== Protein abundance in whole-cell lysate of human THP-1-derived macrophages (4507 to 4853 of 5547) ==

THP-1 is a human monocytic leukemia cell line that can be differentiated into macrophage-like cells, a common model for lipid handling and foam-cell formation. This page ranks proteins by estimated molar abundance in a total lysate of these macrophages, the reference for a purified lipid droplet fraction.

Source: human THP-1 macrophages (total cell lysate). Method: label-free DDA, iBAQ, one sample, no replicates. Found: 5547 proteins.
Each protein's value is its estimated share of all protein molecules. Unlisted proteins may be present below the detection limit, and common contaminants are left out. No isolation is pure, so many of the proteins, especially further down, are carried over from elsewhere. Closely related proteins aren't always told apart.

rank,gene,protein name,amount (ppm),annotated in
4507,YEATS4,YEATS domain-containing protein 4,3.1,nucleus
4508,FAM76A,Protein FAM76A,3.1,
4509,GATB,"Glutamyl-tRNA(Gln) amidotransferase subunit B, mitochondrial",3.1,mitochondrion
4510,VLDLR,Very low-density lipoprotein receptor,3.1,cell membrane and membrane
4511,PDLIM4,PDZ and LIM domain protein 4,3.1,cytoplasm and cytoskeleton
4512,MAGEC2,Melanoma-associated antigen C2,3.1,cytoplasm and nucleus
4513,ACVR1B,Activin receptor type-1B,3.1,cell membrane
4514,AP1G2,AP-1 complex subunit gamma-like 2,3,Golgi and cytoplasmic vesicle membrane
4515,NECTIN2,Nectin-2,3,cell membrane
4516,MLKL,Mixed lineage kinase domain-like protein,3,cytoplasm and cell membrane
4517,CTPS2,CTP synthase 2,3,
4518,LIN7C,Protein lin-7 homolog C,3,cell membrane and basolateral cell membrane
4519,RBBP6,E3 ubiquitin-protein ligase RBBP6,3,nucleus and nucleolus
4520,MAP3K4,Mitogen-activated protein kinase kinase kinase 4,3,cytoplasm and perinuclear region
4521,GGA2,ADP-ribosylation factor-binding protein GGA2,3,Golgi and endosome membrane
4522,TRIP11,Thyroid receptor-interacting protein 11,3,Golgi and cytoplasm
4523,PDCD2L,Programmed cell death protein 2-like,3,
4524,ERAL1,"GTPase Era, mitochondrial",3,mitochondrion
4525,THAP11,THAP domain-containing protein 11,3,nucleus and cytoplasm
4526,GTPBP10,GTP-binding protein 10,3,nucleus and nucleolus
4527,RXRA,Retinoic acid receptor RXR-alpha,3,nucleus and cytoplasm
4528,SCAF1,"Splicing factor, arginine/serine-rich 19",3,nucleus
4529,TAF7,Transcription initiation factor TFIID subunit 7,3,nucleus
4530,STX18,Syntaxin-18,3,endoplasmic reticulum and Golgi
4531,TACC2,Transforming acidic coiled-coil-containing protein 2,3,cytoplasm and nucleus
4532,ITSN2,Intersectin-2,3,cytoplasm
4533,CHEK2,Serine/threonine-protein kinase Chk2,3,nucleus and pml body
4534,SUZ12,Polycomb protein SUZ12,3,nucleus
4535,DHX8,ATP-dependent RNA helicase DHX8,3,nucleus
4536,SLFN11,Schlafen family member 11,3,nucleus and chromosome
4537,NT5DC3,5'-nucleotidase domain-containing protein 3,3,
4538,CASP9,Caspase-9,3,
4539,DDX60,Probable ATP-dependent RNA helicase DDX60,3,cytoplasm
4540,NCBP2AS2,Protein NCBP2AS2,3,
4541,PUS10,tRNA pseudouridine synthase Pus10,2.9,nucleus and cytoplasm
4542,CCNDBP1,Cyclin-D1-binding protein 1,2.9,cytoplasm and nucleus
4543,WDR75,WD repeat-containing protein 75,2.9,nucleus and nucleolus
4544,RASSF4,Ras association domain-containing protein 4,2.9,
4545,SLC66A2,Solute carrier family 66 member 2,2.9,membrane
4546,TTL,Tubulin--tyrosine ligase,2.9,
4547,CCNT1,Cyclin-T1,2.9,nucleus
4548,DPF2,Zinc finger protein ubi-d4,2.9,nucleus and cytoplasm
4549,SORBS3,Vinexin,2.9,cell junction and cytoplasm
4550,TMEM65,Transmembrane protein 65,2.9,cell membrane and mitochondrion
4551,DIPK2A,Divergent protein kinase domain 2A,2.9,cytoplasmic vesicle and copi-coated vesicle
4552,ME3,"NADP-dependent malic enzyme, mitochondrial",2.9,mitochondrion
4553,CCDC9B,Coiled-coil domain-containing protein 9B,2.9,
4554,PRPF39,Pre-mRNA-processing factor 39,2.9,nucleus
4555,MINPP1,Multiple inositol polyphosphate phosphatase 1,2.9,endoplasmic reticulum and secreted
4556,RECK,Reversion-inducing cysteine-rich protein with Kazal motifs,2.9,cell membrane
4557,SMARCD1,SWI/SNF-related matrix-associated actin-dependent regulator of chromatin subfamily D member 1,2.9,nucleus
4558,MANBA,Beta-mannosidase,2.9,lysosome
4559,IRF2BPL,Probable E3 ubiquitin-protein ligase IRF2BPL,2.9,nucleus
4560,ZNHIT2,Zinc finger HIT domain-containing protein 2,2.9,
4561,MYO5A,Unconventional myosin-Va,2.9,
4562,ERC1,ELKS/Rab6-interacting/CAST family member 1,2.9,cytoplasm and cytoskeleton
4563,PTRH1,Peptidyl-tRNA hydrolase,2.9,
4564,PLEK2,Pleckstrin-2,2.9,cell projection and lamellipodium membrane
4565,ZNF800,Zinc finger protein 800,2.9,nucleus
4566,MON1B,Vacuolar fusion protein MON1 homolog B,2.9,
4567,SPRED2,"Sprouty-related, EVH1 domain-containing protein 2",2.8,cell membrane and cytoplasmic vesicle
4568,MTIF2,"Translation initiation factor IF-2, mitochondrial",2.8,mitochondrion
4569,OXSM,"3-oxoacyl-[acyl-carrier-protein] synthase, mitochondrial",2.8,mitochondrion
4570,SDC4,Syndecan-4,2.8,membrane and secreted
4571,LAS1L,Ribosomal biogenesis protein LAS1L,2.8,nucleus and nucleolus
4572,SLCO2B1,Solute carrier organic anion transporter family member 2B1,2.8,cell membrane and basal cell membrane
4573,KANSL1L,KAT8 regulatory NSL complex subunit 1-like protein,2.8,
4574,TNRC6B,Trinucleotide repeat-containing gene 6B protein,2.8,cytoplasm and p-body
4575,USP19,Ubiquitin carboxyl-terminal hydrolase 19,2.8,endoplasmic reticulum
4576,RPUSD2,Pseudouridylate synthase RPUSD2,2.8,
4577,RASAL2,Ras GTPase-activating protein nGAP,2.8,
4578,IMPACT,Protein IMPACT,2.8,cytoplasm
4579,SDHD,"Succinate dehydrogenase [ubiquinone] cytochrome b small subunit, mitochondrial",2.8,mitochondrion
4580,CIB1,Calcium and integrin-binding protein 1,2.8,membrane and cell membrane
4581,MAPRE3,Microtubule-associated protein RP/EB family member 3,2.8,cytoplasm and cytoskeleton
4582,TRAF2,TNF receptor-associated factor 2,2.8,cytoplasm
4583,CNNM4,Metal transporter CNNM4,2.8,cell membrane
4584,INPP5K,Inositol polyphosphate 5-phosphatase K,2.8,endoplasmic reticulum and cytoplasm
4585,DYM,Dymeclin,2.8,cytoplasm and Golgi
4586,ENTPD1,Ectonucleoside triphosphate diphosphohydrolase 1,2.8,membrane and caveola
4587,NFIC,Nuclear factor 1 C-type,2.8,nucleus
4588,TCEAL4,Transcription elongation factor A protein-like 4,2.8,nucleus
4589,ARAP3,"Arf-GAP with Rho-GAP domain, ANK repeat and PH domain-containing protein 3",2.8,cytoplasm and cytoskeleton
4590,GPALPP1,GPALPP motifs-containing protein 1,2.8,
4591,ZNF787,Zinc finger protein 787,2.8,nucleus
4592,CORO2A,Coronin-2A,2.8,
4593,RGS14,Regulator of G-protein signaling 14,2.7,nucleus and pml body
4594,ALG13,UDP-N-acetylglucosamine transferase subunit ALG13,2.7,
4595,ANAPC7,Anaphase-promoting complex subunit 7,2.7,cytoplasm and cytoskeleton
4596,RANBP10,Ran-binding protein 10,2.7,cytoplasm and cytosol
4597,TRAPPC10,Trafficking protein particle complex subunit 10,2.7,Golgi
4598,STX8,Syntaxin-8,2.7,membrane
4599,ASAP2,"Arf-GAP with SH3 domain, ANK repeat and PH domain-containing protein 2",2.7,cytoplasm and Golgi
4600,RIGI,Antiviral innate immune response receptor RIG-I,2.7,cytoplasm and cell projection
4601,MLLT1,Protein ENL,2.7,nucleus
4602,GPATCH4,G patch domain-containing protein 4,2.7,
4603,JUP,Junction plakoglobin,2.7,cell junction and adherens junction
4604,TDRD7,Tudor domain-containing protein 7,2.7,cytoplasm
4605,WDR48,WD repeat-containing protein 48,2.7,nucleus and cytoplasm
4606,ALDH4A1,"Delta-1-pyrroline-5-carboxylate dehydrogenase, mitochondrial",2.7,mitochondrion
4607,NDUFAF6,"NADH dehydrogenase (ubiquinone) complex I, assembly factor 6",2.7,mitochondrion and cytoplasm
4608,TRMU,Mitochondrial tRNA-specific 2-thiouridylase 1,2.7,mitochondrion
4609,PIKFYVE,1-phosphatidylinositol 3-phosphate 5-kinase,2.7,endosome membrane and early endosome membrane
4610,SMG9,Nonsense-mediated mRNA decay factor SMG9,2.7,
4611,GFPT2,Glutamine--fructose-6-phosphate aminotransferase [isomerizing] 2,2.7,
4612,ORC5,Origin recognition complex subunit 5,2.7,nucleus and chromosome
4613,B4GALNT2,"Beta-1,4 N-acetylgalactosaminyltransferase 2",2.7,Golgi and cytoplasmic vesicle membrane
4614,CDC34,Ubiquitin-conjugating enzyme E2 R1,2.6,cytoplasm and nucleus
4615,MEN1,Menin,2.6,nucleus
4616,USE1,Vesicle transport protein USE1,2.6,endoplasmic reticulum
4617,RPAP1,RNA polymerase II-associated protein 1,2.6,nucleus
4618,PRKCB,Protein kinase C beta type,2.6,cytoplasm and nucleus
4619,XYLB,Xylulose kinase,2.6,
4620,TPX2,Targeting protein for Xklp2,2.6,nucleus and cytoplasm
4621,IFIT5,Interferon-induced protein with tetratricopeptide repeats 5,2.6,cell projection and ruffle membrane
4622,LY75,Lymphocyte antigen 75,2.6,membrane
4623,TTC17,Tetratricopeptide repeat protein 17,2.6,cytoplasm and cell membrane
4624,SRR,Serine racemase,2.6,
4625,ADCY9,Adenylate cyclase type 9,2.6,cell membrane
4626,C6orf47,Uncharacterized protein C6orf47,2.6,
4627,AKT1S1,Proline-rich AKT1 substrate 1,2.6,cytoplasm and cytosol
4628,CRYZL1,Quinone oxidoreductase-like protein 1,2.6,early endosome
4629,PTPMT1,Phosphatidylglycerophosphatase and protein-tyrosine phosphatase 1,2.6,mitochondrion
4630,RFX1,MHC class II regulatory factor RFX1,2.6,nucleus
4631,MERTK,Tyrosine-protein kinase Mer,2.6,cell membrane
4632,GIPC3,PDZ domain-containing protein GIPC3,2.6,
4633,VWA8,von Willebrand factor A domain-containing protein 8,2.6,mitochondrion and peroxisome
4634,COG1,Conserved oligomeric Golgi complex subunit 1,2.6,Golgi
4635,GTF2E2,Transcription initiation factor IIE subunit beta,2.6,nucleus
4636,DHX38,Pre-mRNA-splicing factor ATP-dependent RNA helicase PRP16,2.6,nucleus
4637,SMC1B,Structural maintenance of chromosomes protein 1B,2.6,nucleus and chromosome
4638,INTS13,Integrator complex subunit 13,2.6,nucleus and cytoplasm
4639,COIL,Coilin,2.6,nucleus and cajal body
4640,MIF4GD,MIF4G domain-containing protein,2.6,cytoplasm and nucleus
4641,DNMBP,Dynamin-binding protein,2.6,cytoplasm and Golgi
4642,MORC3,MORC family CW-type zinc finger protein 3,2.6,nucleus and nucleoplasm
4643,PREX1,"Phosphatidylinositol 3,4,5-trisphosphate-dependent Rac exchanger 1 protein",2.6,cytoplasm and cytosol
4644,TNIP1,TNFAIP3-interacting protein 1,2.5,cytoplasm and nucleus
4645,NF2,Merlin,2.5,cell projection and filopodium membrane
4646,MPHOSPH8,M-phase phosphoprotein 8,2.5,nucleus and chromosome
4647,YRDC,Threonylcarbamoyl-AMP synthase,2.5,cytoplasm and mitochondrion
4648,IQSEC1/IQSEC2,IQ motif and SEC7 domain-containing protein 1,2.5,cytoplasm and nucleus
4649,PPP1R10,Serine/threonine-protein phosphatase 1 regulatory subunit 10,2.5,nucleus and chromosome
4650,NGLY1,Peptide-N(4)-(N-acetyl-beta-glucosaminyl)asparagine amidase,2.5,cytoplasm
4651,SCRN1,Secernin-1,2.5,cytoplasm
4652,ISG20L2,Interferon-stimulated 20 kDa exonuclease-like 2,2.5,nucleus and nucleolus
4653,GPAM,"Glycerol-3-phosphate acyltransferase 1, mitochondrial",2.5,mitochondrion
4654,ALDH1L1,Cytosolic 10-formyltetrahydrofolate dehydrogenase,2.5,cytoplasm and cytosol
4655,TRAFD1,TRAF-type zinc finger domain-containing protein 1,2.5,
4656,MSI2,RNA-binding protein Musashi homolog 2,2.5,cytoplasm
4657,ZBTB21,Zinc finger and BTB domain-containing protein 21,2.5,nucleus
4658,SELENOS,Selenoprotein S,2.5,endoplasmic reticulum and cytoplasm
4659,DDX31,ATP-dependent DNA helicase DDX31,2.5,nucleus and nucleolus
4660,PITPNM1,Membrane-associated phosphatidylinositol transfer protein 1,2.5,cytoplasm and Golgi
4661,PARP9,Protein mono-ADP-ribosyltransferase PARP9,2.5,cytoplasm and cytosol
4662,TMLHE,"Trimethyllysine dioxygenase, mitochondrial",2.5,mitochondrion
4663,PALD1,Paladin,2.5,cytoplasm and cytosol
4664,COG5,Conserved oligomeric Golgi complex subunit 5,2.5,cytoplasm and cytosol
4665,FKBP7,Peptidyl-prolyl cis-trans isomerase FKBP7,2.5,endoplasmic reticulum
4666,EFR3A,Protein EFR3 homolog A,2.5,cell membrane and cytoplasm
4667,CNOT6L,CCR4-NOT transcription complex subunit 6-like,2.5,cytoplasm and nucleus
4668,WDR54,WD repeat-containing protein 54,2.5,vesicle and cytoplasm
4669,STRIP1,Striatin-interacting protein 1,2.5,cytoplasm
4670,KEAP1,Kelch-like ECH-associated protein 1,2.5,cytoplasm and nucleus
4671,SPIN1,Spindlin-1,2.5,nucleus and nucleolus
4672,RAB2B,Ras-related protein Rab-2B,2.5,cell membrane and endoplasmic reticulum
4673,ITGA2,Integrin alpha-2,2.5,membrane
4674,TAGLN,Transgelin,2.5,cytoplasm
4675,PRKACB,cAMP-dependent protein kinase catalytic subunit beta,2.5,cytoplasm and cell membrane
4676,COL6A1,Collagen alpha-1(VI) chain,2.5,secreted and extracellular space
4677,LYST,Lysosomal-trafficking regulator,2.4,cytoplasm
4678,RPTOR,Regulatory-associated protein of mTOR,2.4,lysosome and cytoplasm
4679,NBEAL2,Neurobeachin-like protein 2,2.4,endoplasmic reticulum
4680,PALLD,Palladin,2.4,cytoplasm and cytoskeleton
4681,TMEM62,Transmembrane protein 62,2.4,membrane
4682,LETMD1,LETM1 domain-containing protein 1,2.4,mitochondrion and nucleus
4683,PLEKHM2,Pleckstrin homology domain-containing family M member 2,2.4,cytoplasm and lysosome
4684,CHLSN,Protein cholesin,2.4,secreted
4685,MIER1,Mesoderm induction early response protein 1,2.4,nucleus and cytoplasm
4686,NCAPH,Condensin complex subunit 2,2.4,nucleus and cytoplasm
4687,HDAC10,Polyamine deacetylase HDAC10,2.4,cytoplasm and nucleus
4688,GOLM2,Protein GOLM2,2.4,membrane
4689,DHX37,Probable ATP-dependent RNA helicase DHX37,2.4,nucleus and nucleolus
4690,REEP4,Receptor expression-enhancing protein 4,2.4,endoplasmic reticulum
4691,MLST8,Target of rapamycin complex subunit LST8,2.4,lysosome and cytoplasm
4692,LIG1,DNA ligase 1,2.4,nucleus
4693,CD300LF,CMRF35-like molecule 1,2.4,cell membrane
4694,ELP3,Elongator complex protein 3,2.4,cytoplasm and nucleus
4695,RNGTT,mRNA-capping enzyme,2.4,nucleus
4696,AFG2A,ATPase family gene 2 protein homolog A,2.4,cytoplasm and mitochondrion
4697,GABPB1,GA-binding protein subunit beta-1,2.4,nucleus
4698,CKAP2,Cytoskeleton-associated protein 2,2.3,cytoplasm and cytoskeleton
4699,THEM4,Acyl-coenzyme A thioesterase THEM4,2.3,cell membrane and cell projection
4700,BRAF,Serine/threonine-protein kinase B-raf,2.3,nucleus and cytoplasm
4701,FRYL,Protein furry homolog-like,2.3,
4702,EP300,Histone acetyltransferase p300,2.3,cytoplasm and nucleus
4703,ALAS1,"5-aminolevulinate synthase, non-specific, mitochondrial",2.3,mitochondrion
4704,AMFR,E3 ubiquitin-protein ligase AMFR,2.3,endoplasmic reticulum
4705,TCEAL1,Transcription elongation factor A protein-like 1,2.3,nucleus
4706,ZMIZ1,Zinc finger MIZ domain-containing protein 1,2.3,nucleus and nucleoplasm
4707,INTS10,Integrator complex subunit 10,2.3,nucleus
4708,ZFP91,E3 ubiquitin-protein ligase ZFP91,2.3,nucleus
4709,CTU2,Cytoplasmic tRNA 2-thiolation protein 2,2.3,cytoplasm
4710,BAG4,BAG family molecular chaperone regulator 4,2.3,cytoplasm
4711,NTAN1,Protein N-terminal asparagine amidohydrolase,2.3,cytoplasm
4712,RIOK3,Serine/threonine-protein kinase RIO3,2.3,cytoplasm
4713,SLC41A3/SLC41A1/SLC41A2,Solute carrier family 41 member 3,2.3,mitochondrion
4714,CRTC1,CREB regulated transcription coactivator 1,2.3,
4715,TNKS1BP1,182 kDa tankyrase-1-binding protein,2.3,nucleus and cytoplasm
4716,ATG2B,Autophagy-related protein 2 homolog B,2.3,preautophagosomal structure membrane and lipid droplet
4717,ATP6V1C2,V-type proton ATPase subunit C 2,2.3,
4718,GINS2,DNA replication complex GINS protein PSF2,2.3,nucleus and chromosome
4719,AATF,Protein AATF,2.3,nucleus and nucleolus
4720,EHBP1L1,EH domain-binding protein 1-like protein 1,2.3,endosome
4721,PTDSS2,Phosphatidylserine synthase 2,2.3,endoplasmic reticulum
4722,NLRC4,NLR family CARD domain-containing protein 4,2.3,cytoplasm and cytosol
4723,SNX15,Sorting nexin-15,2.3,cytoplasm and membrane
4724,DNTTIP1,Deoxynucleotidyltransferase terminal-interacting protein 1,2.3,nucleus
4725,CLASP2,CLIP-associating protein 2,2.3,cytoplasm and cytoskeleton
4726,RAMAC/RAMACL,RNA guanine-N7 methyltransferase activating subunit,2.3,nucleus
4727,IFIH1,Interferon-induced helicase C domain-containing protein 1,2.3,cytoplasm and nucleus
4728,LSM14B,Protein LSM14 homolog B,2.3,cytoplasm and cytoplasmic ribonucleoprotein granule
4729,ZC3H7A,Zinc finger CCCH domain-containing protein 7A,2.3,nucleus
4730,ISCA2,"Iron-sulfur cluster assembly 2 homolog, mitochondrial",2.3,mitochondrion
4731,NOMO3/NOMO2,BOS complex subunit NOMO3,2.3,endoplasmic reticulum
4732,POLR3C,DNA-directed RNA polymerase III subunit RPC3,2.3,nucleus
4733,YTHDF1,YTH domain-containing family protein 1,2.3,cytoplasm and p-body
4734,MBD2,Methyl-CpG-binding domain protein 2,2.2,nucleus and chromosome
4735,SCRN2,Secernin-2,2.2,
4736,CCNB2,G2/mitotic-specific cyclin-B2,2.2,
4737,TPRG1L,Tumor protein p63-regulated gene 1-like protein,2.2,cytoplasmic vesicle and secretory vesicle
4738,YBX3,Y-box-binding protein 3,2.2,cytoplasm and nucleus
4739,AFDN,Afadin,2.2,cell junction and adherens junction
4740,EDEM3,ER degradation-enhancing alpha-mannosidase-like protein 3,2.2,endoplasmic reticulum
4741,RIPK2,Receptor-interacting serine/threonine-protein kinase 2,2.2,cytoplasm and cell membrane
4742,PIK3C2A,Phosphatidylinositol 4-phosphate 3-kinase C2 domain-containing subunit alpha,2.2,cell membrane and cytoplasmic vesicle
4743,ULK3,Serine/threonine-protein kinase ULK3,2.2,cytoplasm
4744,HLA-DRA,"HLA class II histocompatibility antigen, DR alpha chain",2.2,cell membrane and endoplasmic reticulum
4745,CLCN3/CLCN5/CLCN4,H(+)/Cl(-) exchange transporter 3,2.2,early endosome membrane and late endosome membrane
4746,ATP11C,Phospholipid-transporting ATPase IG,2.2,cell membrane and endoplasmic reticulum
4747,CHMP2B,Charged multivesicular body protein 2b,2.2,cytoplasm and cytosol
4748,LENG8,Leukocyte receptor cluster member 8,2.2,
4749,TK2,"Thymidine kinase 2, mitochondrial",2.2,mitochondrion
4750,RNASEH1,Ribonuclease H1,2.2,cytoplasm
4751,WIZ,Protein Wiz,2.2,nucleus
4752,NOTCH2,Neurogenic locus notch homolog protein 2,2.2,cell membrane and nucleus
4753,TAF6,Transcription initiation factor TFIID subunit 6,2.2,nucleus
4754,ALG6,"Dolichyl pyrophosphate Man9GlcNAc2 alpha-1,3-glucosyltransferase",2.2,endoplasmic reticulum
4755,MAU2,MAU2 chromatid cohesion factor homolog,2.2,nucleus and nucleoplasm
4756,INTS8,Integrator complex subunit 8,2.2,nucleus and chromosome
4757,ANAPC1,Anaphase-promoting complex subunit 1,2.2,
4758,RIOK1,Serine/threonine-protein kinase RIO1,2.2,cytoplasm and cytosol
4759,PRIM1,DNA primase small subunit,2.2,
4760,ANKRD52,Serine/threonine-protein phosphatase 6 regulatory ankyrin repeat subunit C,2.1,
4761,TAMM41,"Phosphatidate cytidylyltransferase, mitochondrial",2.1,mitochondrion
4762,GTF2H2C/GTF2H2,General transcription factor IIH subunit 2-like protein,2.1,nucleus
4763,DTL,Denticleless protein homolog,2.1,nucleus and cytoplasm
4764,MEFV,Pyrin,2.1,cytoplasm and cytoskeleton
4765,WDR13,WD repeat-containing protein 13,2.1,nucleus
4766,ZCCHC3,Zinc finger CCHC domain-containing protein 3,2.1,cytoplasm
4767,PPP1R3D,Protein phosphatase 1 regulatory subunit 3D,2.1,
4768,BTAF1,TATA-binding protein-associated factor 172,2.1,nucleus
4769,RNF214,RING finger protein 214,2.1,
4770,ARID1B,AT-rich interactive domain-containing protein 1B,2.1,nucleus
4771,RBBP9,Serine hydrolase RBBP9,2.1,
4772,UBE2S,Ubiquitin-conjugating enzyme E2 S,2.1,
4773,SLC4A1AP,Kanadaptin,2.1,nucleus and cytoplasm
4774,GGCX,Vitamin K-dependent gamma-carboxylase,2.1,endoplasmic reticulum
4775,TSC2,Tuberin,2.1,lysosome and cytoplasm
4776,POLR1A,DNA-directed RNA polymerase I subunit RPA1,2.1,nucleus and nucleolus
4777,INTS12,Integrator complex subunit 12,2.1,nucleus
4778,TMEM259,Membralin,2.1,endoplasmic reticulum
4779,PUM2,Pumilio RNA binding family member 2,2.1,
4780,TSPYL5,Testis-specific Y-encoded-like protein 5,2.1,
4781,PSEN2,Presenilin-2,2.1,endoplasmic reticulum and Golgi
4782,PCNT,Pericentrin,2.1,cytoplasm and cytoskeleton
4783,FHL3,Four and a half LIM domains protein 3,2.1,nucleus and cytoplasm
4784,PUS3,tRNA pseudouridine(38/39) synthase,2.1,nucleus
4785,SLC39A6,Zinc transporter ZIP6,2.1,cell membrane and cell projection
4786,HMMR,Hyaluronan mediated motility receptor,2.1,cell surface and cytoplasm
4787,TOP3B,DNA topoisomerase 3-beta-1,2.1,
4788,ITGA3,Integrin alpha-3,2.1,cell membrane and cell projection
4789,PREPL,Prolyl endopeptidase-like,2.1,cytoplasm and cytosol
4790,SAP130,Histone deacetylase complex subunit SAP130,2.1,nucleus
4791,PPP3CC,Serine/threonine-protein phosphatase 2B catalytic subunit gamma isoform,2.1,mitochondrion
4792,DNM1,Dynamin-1,2.1,cell membrane and membrane
4793,RBM33,RNA-binding protein 33,2.1,nucleus and cytoplasm
4794,RUNX2,Runt-related transcription factor 2,2.1,nucleus and cytoplasm
4795,C5orf22,UPF0489 protein C5orf22,2.1,
4796,PLCG1,"1-phosphatidylinositol 4,5-bisphosphate phosphodiesterase gamma-1",2.1,cell projection and lamellipodium
4797,SLC38A2,Sodium-coupled neutral amino acid symporter 2,2.1,cell membrane
4798,CTSG,Cathepsin G,2.1,cell membrane and cytoplasmic granule
4799,FXR2,RNA-binding protein FXR2,2.1,cytoplasm and cytoplasmic ribonucleoprotein granule
4800,DHX34,Probable ATP-dependent RNA helicase DHX34,2,
4801,KATNA1,Katanin p60 ATPase-containing subunit A1,2,cytoplasm and midbody
4802,PTMS,Parathymosin,2,
4803,ANAPC4,Anaphase-promoting complex subunit 4,2,nucleus
4804,IRX2,Iroquois-class homeodomain protein IRX-2,2,nucleus
4805,TACC3,Transforming acidic coiled-coil-containing protein 3,2,cytoplasm and cytoskeleton
4806,MLH1,DNA mismatch repair protein Mlh1,2,nucleus and chromosome
4807,WDR4,tRNA (guanine-N(7)-)-methyltransferase non-catalytic subunit WDR4,2,nucleus and chromosome
4808,ORC2,Origin recognition complex subunit 2,2,nucleus
4809,DYRK1A,Dual specificity tyrosine-phosphorylation-regulated kinase 1A,2,nucleus
4810,SYNRG,Synergin gamma,2,cytoplasm and Golgi
4811,CDC42BPB,Serine/threonine-protein kinase MRCK beta,2,cytoplasm and cell membrane
4812,TTC27,Tetratricopeptide repeat protein 27,2,
4813,CUSTOS,Protein CUSTOS,2,nucleus
4814,POMP,Proteasome maturation protein,2,cytoplasm and cytosol
4815,CUX1,Protein CASP,2,Golgi
4816,MED24,Mediator of RNA polymerase II transcription subunit 24,2,nucleus
4817,LIG4,DNA ligase 4,2,nucleus
4818,LGALS3BP,Galectin-3-binding protein,2,secreted and extracellular space
4819,NCBP3,Nuclear cap-binding protein subunit 3,2,nucleus and cytoplasm
4820,MAN2B2,Epididymis-specific alpha-mannosidase,2,secreted
4821,SFSWAP,"Splicing factor, suppressor of white-apricot homolog",2,nucleus
4822,GALNT4,Polypeptide N-acetylgalactosaminyltransferase 4,2,Golgi
4823,ELP2,Elongator complex protein 2,2,cytoplasm and nucleus
4824,USP48,Ubiquitin carboxyl-terminal hydrolase 48,2,cytoplasm and nucleus
4825,CYLD,Ubiquitin carboxyl-terminal hydrolase CYLD,2,cytoplasm and perinuclear region
4826,MFGE8,Lactadherin,2,membrane and secreted
4827,COL9A2,Collagen alpha-2(IX) chain,2,secreted and extracellular space
4828,SMPD2,Sphingomyelin phosphodiesterase 2,2,cell membrane
4829,CLYBL,"Citramalyl-CoA lyase, mitochondrial",2,mitochondrion
4830,EPM2AIP1,EPM2A-interacting protein 1,1.9,endoplasmic reticulum
4831,PRMT9,Protein arginine N-methyltransferase 9,1.9,cytoplasm
4832,RBM45,RNA-binding protein 45,1.9,cytoplasm and nucleus
4833,ATP11A,Phospholipid-transporting ATPase IH,1.9,cell membrane and early endosome
4834,ITSN1,Intersectin-1,1.9,endomembrane system and synapse
4835,KIF18A,Kinesin-like protein KIF18A,1.9,cell projection and ruffle
4836,ANKS1A,Ankyrin repeat and SAM domain-containing protein 1A,1.9,cytoplasm and cell projection
4837,AFTPH,Aftiphilin,1.9,cytoplasm and perinuclear region
4838,PTK2,Focal adhesion kinase 1,1.9,cell junction and focal adhesion
4839,STARD13,StAR-related lipid transfer protein 13,1.9,cytoplasm and membrane
4840,EXOC6,Exocyst complex component 6,1.9,cytoplasm and perinuclear region
4841,TSPYL2,Testis-specific Y-encoded-like protein 2,1.9,nucleus and cytoplasm
4842,STK11,Serine/threonine-protein kinase STK11,1.9,nucleus and cytoplasm
4843,DCAKD,Dephospho-CoA kinase domain-containing protein,1.9,
4844,SATB2,DNA-binding protein SATB,1.9,
4845,AP3M2,AP-3 complex subunit mu-2,1.9,Golgi and cytoplasmic vesicle membrane
4846,FNBP4,Formin-binding protein 4,1.9,
4847,PDE3B,"cGMP-inhibited 3',5'-cyclic phosphodiesterase 3B",1.9,membrane
4848,HSD3B7,3 beta-hydroxysteroid dehydrogenase type 7,1.9,endoplasmic reticulum
4849,LRRC14,Leucine-rich repeat-containing protein 14,1.9,cytoplasm
4850,NAV2,Neuron navigator 2,1.9,nucleus
4851,CLK3,Dual specificity protein kinase CLK3,1.9,nucleus and cytoplasm
4852,MED16,Mediator of RNA polymerase II transcription subunit 16,1.9,nucleus
4853,ZMYM4,Zinc finger MYM-type protein 4,1.9,